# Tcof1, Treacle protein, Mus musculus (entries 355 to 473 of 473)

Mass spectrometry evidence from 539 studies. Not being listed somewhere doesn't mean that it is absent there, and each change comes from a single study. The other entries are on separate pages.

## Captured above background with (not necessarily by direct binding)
* flow-sorted mitotic chromosomes vs mitotic lysate pellet — mitotic lysate pellet of metaphase-arrested mouse E14Tg2a embryonic stem cells — 5-fold (n=3)
* EED pull-down vs control IgG — co-immunoprecipitations from wild-type mouse embryonic stem cells — 3.7-fold (n=3)
* mTurbo-RBM7 (10 min biotin) vs untagged cells (10 min biotin) — streptavidin pull-downs from mouse embryonic stem cells — 2.5-fold (n=3)
* RACK2 pull-down vs beads without RACK2 — pull-downs with avidin beads from mouse liver lysate — 2.8-fold (n=2)
* RACK2 pull-down vs beads without RACK2, both with 10 uM KIKIC peptide — pull-downs with avidin beads from mouse liver lysate — 2.7-fold (n=2)
* MCM2-TurboID pull-down vs control — streptavidin pull-downs of biotinylated proteins from S-phase synchronized mouse NIH3T3 cells — 7.3-fold (n=2)
* POLE3-TurboID pull-down vs control — streptavidin pull-downs of biotinylated proteins from S-phase synchronized mouse NIH3T3 cells — 39-fold (n=2)
* POLE4-TurboID pull-down vs control — streptavidin pull-downs of biotinylated proteins from S-phase synchronized mouse NIH3T3 cells — 10-fold (n=2)
* Biotin-pd7SK pull-down vs scrambled Biotin-scr control — streptavidin pull-downs with biotinylated RNA oligonucleotides from lysate of mouse NSC-34 cells — 7.6-fold (n=3)
* poly(A:U) vs poly(U) — nucleic acid affinity pull-downs from lysates of mouse RAW 264.7 macrophages — 3.1-fold (n=4)
* double-stranded ISD vs single-stranded ISD DNA — nucleic acid affinity pull-downs from lysates of mouse RAW 264.7 macrophages — 5.1-fold (n=4)
* RNA:ISD hybrid vs single-stranded ISD DNA — nucleic acid affinity pull-downs from lysates of mouse RAW 264.7 macrophages — 3-fold (n=4)

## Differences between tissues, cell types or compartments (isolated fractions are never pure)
* isolated brain endothelial cells vs full brain tissue — Mus musculus — 1.5-fold higher (n=4)
* GFP-positive interneurons vs GFP-negative cells, both from sham mice — Mus musculus — 2.4-fold lower (n=6)
* kidney vs brain — Mus musculus — 1.6-fold higher (n=2)
* kidney vs liver, ZT10 — Mus musculus nuclear extract — 2-fold lower (n=3)
* abscess vs cortex, 4 days post infection — Mus musculus — 2.6-fold higher (n=3)
* nucleus vs whole cell input — mouse neural stem cells — 4.4-fold higher (n=4)
* nucleus vs cytosol — mouse neural stem cells — 12-fold higher (n=4)
* sorted mast cells vs total peritoneal exudate cells — Mus musculus — 2.7-fold lower (n=6)
* outer nuclear layer vs photoreceptor segments, in control mice — Mus musculus — 32-fold higher (n=6)
* TIS vs parental cell lysate — Mus musculus T-cell blasts — quantified only in CD4 T cells (n=3)
* TIS vs parental cell lysate — Mus musculus T-cell blasts — quantified only in CD8 T cells (n=3)
* exosomes vs parental cell lysate — Mus musculus T-cell blasts — quantified only in CD8 T cells (n=3)

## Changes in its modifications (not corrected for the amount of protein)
* S1021 phosphorylation (O08784): EPO vs untreated, wild-type JAK2 — mouse Ba/F3 pro-B cells expressing JAK2 — 1.9-fold lower (n=4)
* S1021 phosphorylation (O08784): ruxolitinib and EPO vs EPO alone, wild-type JAK2 — mouse Ba/F3 pro-B cells expressing JAK2 — 1.5-fold higher (n=4)
* S1021 phosphorylation (O08784): Ybx1 shRNA knockdown vs non-targeting shRNA — mouse Ba/F3 pro-B cells expressing JAK2 V617F — quantified only in Ybx1 knockdown (n=4)
* S1034 and/or S1035 phosphorylation (O08784): ruxolitinib and EPO vs EPO alone, wild-type JAK2 — mouse Ba/F3 pro-B cells expressing JAK2 — 2.2-fold lower (n=4)
* S1071 phosphorylation (O08784): HBSS starvation (1 h) vs fed DMEM, in ULK1-re-expressing cells — ULK1/ULK2 double knockout mouse embryonic fibroblasts — 2.6-fold higher (n=5)
* S1073 phosphorylation (O08784): JAK2 V617F vs wild-type JAK2, both untreated — mouse Ba/F3 pro-B cells expressing JAK2 — 1.6-fold lower (n=4)
* S1077 phosphorylation (O08784): EPO vs untreated, wild-type JAK2 — mouse Ba/F3 pro-B cells expressing JAK2 — 2-fold higher (n=4)
* S1077 phosphorylation (O08784): ruxolitinib and EPO vs EPO alone, wild-type JAK2 — mouse Ba/F3 pro-B cells expressing JAK2 — 1.7-fold lower (n=4)
* S1077 phosphorylation (O08784): Ybx1 shRNA knockdown vs non-targeting shRNA — mouse Ba/F3 pro-B cells expressing JAK2 V617F — 1.9-fold lower (n=4)
* S1077 phosphorylation (O08784): HBSS starvation (1 h) vs fed DMEM, in ULK1-re-expressing cells — ULK1/ULK2 double knockout mouse embryonic fibroblasts — 3-fold higher (n=5)
* S1113 phosphorylation (O08784): 4OHT induction of cRAF-ErT2 (2 h) vs non-induced, both with DMSO — Erk1-knockout, Erk2-null mouse embryonic stem cells expressing analogue-sensitive Erk2 Q103A and inducible cRAF-ErT2 — 1.3-fold lower (n=3)
* S1113 phosphorylation (UID33427): 0.1 Gy X-rays vs unirradiated, 24 h after irradiation — mouse IB10 embryonic stem cells — 6.5-fold higher (n=6)
* S112 phosphorylation (O08784): BVD-523 vs no inhibitor, wild-type Erk1, day 3 — mouse NIH3T3 cell clones stably expressing human Erk1 — 6.9-fold higher (n=3)
* S1124 phosphorylation (O08784): HBSS starvation (1 h) vs fed DMEM, in ULK1-re-expressing cells — ULK1/ULK2 double knockout mouse embryonic fibroblasts — 3.3-fold higher (n=5)
* S1126 phosphorylation (O08784): EPO vs untreated, wild-type JAK2 — mouse Ba/F3 pro-B cells expressing JAK2 — 5.8-fold higher (n=4)
* S1126 phosphorylation (O08784): 30 min of epiblast-like cell induction vs untreated — mouse embryonic stem cells (E14TG2a) differentiated towards epiblast-like cells — quantified only in 30 min (n=4)
* S1128 phosphorylation (O08784): ruxolitinib and EPO vs EPO alone, wild-type JAK2 — mouse Ba/F3 pro-B cells expressing JAK2 — 1.5-fold higher (n=4)
* S1191 phosphorylation (O08784): ruxolitinib and EPO vs EPO alone, wild-type JAK2 — mouse Ba/F3 pro-B cells expressing JAK2 — 4.4-fold higher (n=4)
* S1191 phosphorylation (O08784): pilocarpine-induced status epilepticus vs mock treatment, both 4 h after, diazepam given to both — hippocampus of adult male C57BL/6N mice — 3.1-fold higher (n=4)
* S1191 phosphorylation (O08784): long-acting glucagon analogue vs vehicle, chow diet — liver of mice — 1.6-fold higher (n=4)
* S1191 phosphorylation (O08784): 450 mOsm/l medium vs 350 mOsm/l control, both at 37 °C — quiescent primary lung fibroblasts from mice, grown to confluence in culture — 1.5-fold lower (n=2)
* S1191 phosphorylation (O08784): 32 °C vs 37 °C, both in 350 mOsm/l medium — quiescent primary lung fibroblasts from mice, grown to confluence in culture — 1.7-fold lower (n=2)
* S1216 phosphorylation (O08784): insulin (100 nM, 10 min) vs no insulin, in dexamethasone-treated cells — mouse 3T3-L1 adipocytes differentiated in culture — 1.6-fold lower (n=4)
* S1216 phosphorylation (O08784): antimycin A vs untreated, both insulin-stimulated — mouse 3T3-L1 adipocytes differentiated in culture — 1.8-fold higher (n=4)
* S1216 phosphorylation (O08784): JAK2 V617F vs wild-type JAK2, both untreated — mouse Ba/F3 pro-B cells expressing JAK2 — 2.7-fold lower (n=4)
* S1216 phosphorylation (O08784): Ybx1 shRNA knockdown vs non-targeting shRNA — mouse Ba/F3 pro-B cells expressing JAK2 V617F — 1.8-fold lower (n=4)
* S1242 phosphorylation (O08784): JAK2 V617F vs wild-type JAK2, both untreated — mouse Ba/F3 pro-B cells expressing JAK2 — 4.2-fold lower (n=4)
* S1242 phosphorylation (O08784): EPO vs untreated, wild-type JAK2 — mouse Ba/F3 pro-B cells expressing JAK2 — 3.6-fold lower (n=4)
* S1242 phosphorylation (O08784): Ybx1 shRNA knockdown vs non-targeting shRNA — mouse Ba/F3 pro-B cells expressing JAK2 V617F — 2.4-fold lower (n=4)
* S1263 phosphorylation (O08784): JAK2 V617F vs wild-type JAK2, both untreated — mouse Ba/F3 pro-B cells expressing JAK2 — 2.5-fold lower (n=4)
* S1263 phosphorylation (O08784): EPO vs untreated, wild-type JAK2 — mouse Ba/F3 pro-B cells expressing JAK2 — 2.4-fold lower (n=4)
* S1263 phosphorylation (O08784): Ybx1 shRNA knockdown vs non-targeting shRNA — mouse Ba/F3 pro-B cells expressing JAK2 V617F — 1.8-fold lower (n=4)
* S1263 phosphorylation (O08784): HBSS starvation (1 h) vs fed DMEM, in ULK1-re-expressing cells — ULK1/ULK2 double knockout mouse embryonic fibroblasts — 1.6-fold higher (n=5)
* S1267 phosphorylation (O08784): JAK2 V617F vs wild-type JAK2, both untreated — mouse Ba/F3 pro-B cells expressing JAK2 — 2.2-fold lower (n=4)
* S1301 phosphorylation (O08784): HBSS starvation (1 h) vs fed DMEM, in ULK1-re-expressing cells — ULK1/ULK2 double knockout mouse embryonic fibroblasts — 2.4-fold higher (n=5)
* S1303 phosphorylation (O08784): antimycin A vs untreated, both insulin-stimulated — mouse 3T3-L1 adipocytes differentiated in culture — 1.8-fold higher (n=4)
* S1303 phosphorylation (O08784): JAK2 V617F vs wild-type JAK2, both untreated — mouse Ba/F3 pro-B cells expressing JAK2 — 1.9-fold lower (n=4)
* S142 phosphorylation (O08784): Ybx1 shRNA knockdown vs non-targeting shRNA — mouse Ba/F3 pro-B cells expressing JAK2 V617F — 5-fold lower (n=4)
* S142 phosphorylation (O08784): HBSS starvation (1 h) vs fed DMEM, in ULK1-re-expressing cells — ULK1/ULK2 double knockout mouse embryonic fibroblasts — 2.5-fold higher (n=5)
* S154 phosphorylation (O08784): p38a deletion (4-hydroxytamoxifen) vs ethanol vehicle — mouse mammary tumour cells with a conditional p38a (Mapk14) allele, SILAC-labelled cultures, phosphopeptide-enriched — 1.6-fold lower (n=7)
* S154 phosphorylation (O08784): day 3 vs day 1 after plating, wild-type Erk1 — mouse NIH3T3 cell clones stably expressing human Erk1 — 2.5-fold lower (n=3)
* S154 phosphorylation (O08784): day 3 vs day 1 after plating, Erk1 R84H — mouse NIH3T3 cell clones stably expressing human Erk1 — 2.4-fold lower (n=3)
* S309 phosphorylation (O08784): norepinephrine (30 min) vs untreated — isolated pancreatic islets of mice — 1.6-fold lower (n=3)
* S311 phosphorylation (O08784): norepinephrine (30 min) vs untreated — isolated pancreatic islets of mice — 1.7-fold lower (n=3)
* S413 and/or S414 phosphorylation (O08784): ruxolitinib and EPO vs EPO alone, wild-type JAK2 — mouse Ba/F3 pro-B cells expressing JAK2 — 2-fold higher (n=4)
* S421 phosphorylation (O08784): ruxolitinib and EPO vs EPO alone, wild-type JAK2 — mouse Ba/F3 pro-B cells expressing JAK2 — 1.9-fold higher (n=4)
* S433 phosphorylation (O08784): HBSS starvation (1 h) vs fed DMEM, in ULK1-re-expressing cells — ULK1/ULK2 double knockout mouse embryonic fibroblasts — 2.9-fold lower (n=5)
* S433 phosphorylation (O08784): 72 h of epiblast-like cell induction vs untreated — mouse embryonic stem cells (E14TG2a) differentiated towards epiblast-like cells — 5.4-fold higher (n=4)
* S433 phosphorylation (O08784): BVD-523 vs no inhibitor, Erk1 R84S, day 3 — mouse NIH3T3 cell clones stably expressing human Erk1 — 7.2-fold higher (n=3)
* S494 phosphorylation (O08784): BVD-523 vs no inhibitor, wild-type Erk1, day 3 — mouse NIH3T3 cell clones stably expressing human Erk1 — 23-fold higher (n=3)
* S494 phosphorylation (O08784): BVD-523 vs no inhibitor, Erk1 R84S, day 3 — mouse NIH3T3 cell clones stably expressing human Erk1 — 8.9-fold higher (n=3)
* S499 phosphorylation (O08784): 32 °C vs 37 °C, both in 350 mOsm/l medium — quiescent primary lung fibroblasts from mice, grown to confluence in culture — 1.5-fold higher (n=2)
* S499 phosphorylation (O08784): BVD-523 vs no inhibitor, wild-type Erk1, day 3 — mouse NIH3T3 cell clones stably expressing human Erk1 — 20-fold higher (n=3)
* S499 phosphorylation (O08784): BVD-523 vs no inhibitor, Erk1 R84S, day 3 — mouse NIH3T3 cell clones stably expressing human Erk1 — 9.2-fold higher (n=3)
* S538 phosphorylation (O08784): ruxolitinib and EPO vs EPO alone, wild-type JAK2 — mouse Ba/F3 pro-B cells expressing JAK2 — 1.9-fold lower (n=4)
* S538 phosphorylation (O08784): 72 h of epiblast-like cell induction vs untreated — mouse embryonic stem cells (E14TG2a) differentiated towards epiblast-like cells — quantified only in 72 h (n=4)
* S538 phosphorylation (O08784): BVD-523 vs no inhibitor, Erk1 R84S, day 3 — mouse NIH3T3 cell clones stably expressing human Erk1 — 10-fold higher (n=3)
* S588 phosphorylation (UID104126): 1 Gy X-rays vs unirradiated, 0.5 h after irradiation — mouse IB10 embryonic stem cells — 2.3-fold higher (n=6)
* S593 phosphorylation (O08784): ruxolitinib and EPO vs EPO alone, wild-type JAK2 — mouse Ba/F3 pro-B cells expressing JAK2 — 1.5-fold lower (n=4)
* S593 phosphorylation (O08784): 450 mOsm/l medium vs 350 mOsm/l control, both at 37 °C — quiescent primary lung fibroblasts from mice, grown to confluence in culture — 1.7-fold lower (n=2)
* S603 phosphorylation (O08784): BVD-523 vs no inhibitor, Erk1 R84S, day 3 — mouse NIH3T3 cell clones stably expressing human Erk1 — 9.1-fold higher (n=3)
* S609 phosphorylation (O08784): BVD-523 vs no inhibitor, Erk1 R84S, day 3 — mouse NIH3T3 cell clones stably expressing human Erk1 — 4.7-fold higher (n=3)
* S613 phosphorylation (O08784): BVD-523 vs no inhibitor, wild-type Erk1, day 3 — mouse NIH3T3 cell clones stably expressing human Erk1 — 7.3-fold higher (n=3)
* S613 phosphorylation (O08784): BVD-523 vs no inhibitor, Erk1 R84S, day 3 — mouse NIH3T3 cell clones stably expressing human Erk1 — 8.4-fold higher (n=3)
* S765 phosphorylation (O08784): 30 min of epiblast-like cell induction vs untreated — mouse embryonic stem cells (E14TG2a) differentiated towards epiblast-like cells — 3.1-fold higher (n=4)
* S767 phosphorylation (O08784): 30 min of epiblast-like cell induction vs untreated — mouse embryonic stem cells (E14TG2a) differentiated towards epiblast-like cells — 3.1-fold higher (n=4)
* S767 phosphorylation (O08784): 72 h of epiblast-like cell induction vs untreated — mouse embryonic stem cells (E14TG2a) differentiated towards epiblast-like cells — 4.4-fold higher (n=4)
* S83 phosphorylation (O08784): 32 °C vs 37 °C, both in 350 mOsm/l medium — quiescent primary lung fibroblasts from mice, grown to confluence in culture — 1.4-fold higher (n=2)
* S843 phosphorylation (O08784): TNF vs untreated, both insulin-stimulated — mouse 3T3-L1 adipocytes differentiated in culture — 1.8-fold higher (n=4)
* S843 phosphorylation (O08784): Ybx1 shRNA knockdown vs non-targeting shRNA — mouse Ba/F3 pro-B cells expressing JAK2 V617F — 1.6-fold lower (n=4)
* S85 phosphorylation (O08784): day 3 vs day 1 after plating, Erk1 R84H — mouse NIH3T3 cell clones stably expressing human Erk1 — 2.7-fold higher (n=3)
* S853 phosphorylation (O08784): 450 mOsm/l medium vs 350 mOsm/l control, both at 37 °C — quiescent primary lung fibroblasts from mice, grown to confluence in culture — 1.5-fold lower (n=2)
* S88 phosphorylation (O08784): HBSS starvation (1 h) vs fed DMEM, in ULK1-re-expressing cells — ULK1/ULK2 double knockout mouse embryonic fibroblasts — 2.7-fold lower (n=5)
* S88 phosphorylation (O08784): 450 mOsm/l medium vs 350 mOsm/l control, both at 37 °C — quiescent primary lung fibroblasts from mice, grown to confluence in culture — 1.6-fold lower (n=2)
* T104 phosphorylation (O08784): HBSS starvation (1 h) vs fed DMEM, in ULK1-re-expressing cells — ULK1/ULK2 double knockout mouse embryonic fibroblasts — 2-fold higher (n=5)
* T1066 phosphorylation (O08784): HBSS starvation (1 h) vs fed DMEM, in ULK1-re-expressing cells — ULK1/ULK2 double knockout mouse embryonic fibroblasts — 2.8-fold higher (n=5)
* T1114 phosphorylation (O08784): quizartinib (24 h) vs untreated — mouse Ba/F3 cells expressing FLT3-ITD with the insertion in the juxtamembrane domain — 2.2-fold lower (n=4)
* T171 phosphorylation (O08784): ruxolitinib and EPO vs EPO alone, wild-type JAK2 — mouse Ba/F3 pro-B cells expressing JAK2 — 1.7-fold higher (n=4)
* T171 phosphorylation (O08784): MEK inhibitor vs DMSO — mouse Ba/F3 pro-B cells expressing JAK2 V617F — 1.6-fold higher (n=4)
* T324 phosphorylation (O08784): HBSS starvation (1 h) vs fed DMEM, in ULK1-re-expressing cells — ULK1/ULK2 double knockout mouse embryonic fibroblasts — 2.5-fold lower (n=5)
* T324 phosphorylation (O08784): etoposide (0.5 µM, 4 h) vs untreated — mouse embryonic stem cells grown in SILAC medium — 2.5-fold lower (n=2)
* T324 phosphorylation (O08784): day 3 vs day 1 after plating, wild-type Erk1 — mouse NIH3T3 cell clones stably expressing human Erk1 — 3.3-fold lower (n=3)
* T324 phosphorylation (O08784): day 3 vs day 1 after plating, Erk1 R84H — mouse NIH3T3 cell clones stably expressing human Erk1 — 12-fold lower (n=3)
* T324 phosphorylation (O08784): BVD-523 vs no inhibitor, Erk1 R84S, day 3 — mouse NIH3T3 cell clones stably expressing human Erk1 — 6.9-fold lower (n=3)
* T803 phosphorylation (O08784): quizartinib (24 h) vs untreated — mouse Ba/F3 cells expressing FLT3-ITD with the insertion in the juxtamembrane domain — 2.1-fold lower (n=4)
* T803 phosphorylation (O08784): day 3 vs day 1 after plating, Erk1 R84H — mouse NIH3T3 cell clones stably expressing human Erk1 — 1.8-fold lower (n=3)
* T803 phosphorylation (O08784): Fgfr2 lacking exon 18 overexpression vs GFP — mouse NMuMG mammary epithelial cells stably expressing the indicated construct — 1.7-fold lower (n=4)
* T860 phosphorylation (O08784): JAK2 V617F vs wild-type JAK2, both untreated — mouse Ba/F3 pro-B cells expressing JAK2 — 1.9-fold higher (n=4)
* T860 phosphorylation (O08784): Ybx1 shRNA knockdown vs non-targeting shRNA — mouse Ba/F3 pro-B cells expressing JAK2 V617F — 3.3-fold lower (n=4)
* T860 phosphorylation (O08784): HBSS starvation (1 h) vs fed DMEM, in ULK1-re-expressing cells — ULK1/ULK2 double knockout mouse embryonic fibroblasts — 1.6-fold higher (n=5)
* T860 phosphorylation (O08784): 72 h of epiblast-like cell induction vs untreated — mouse embryonic stem cells (E14TG2a) differentiated towards epiblast-like cells — 2.2-fold higher (n=4)
* T860 phosphorylation (O08784): etoposide (0.5 µM, 4 h) vs untreated — mouse embryonic stem cells grown in SILAC medium — 1.7-fold higher (n=2)
* T896 phosphorylation (UID135124): 1 Gy X-rays vs unirradiated, 0.5 h after irradiation — mouse IB10 embryonic stem cells — 1.6-fold higher (n=6)
* T909 phosphorylation (O08784): etoposide (0.5 µM, 4 h) vs untreated — mouse embryonic stem cells grown in SILAC medium — 3.1-fold lower (n=2)
* T996 phosphorylation (O08784): BVD-523 vs no inhibitor, Erk1 R84S, day 3 — mouse NIH3T3 cell clones stably expressing human Erk1 — 8.2-fold higher (n=3)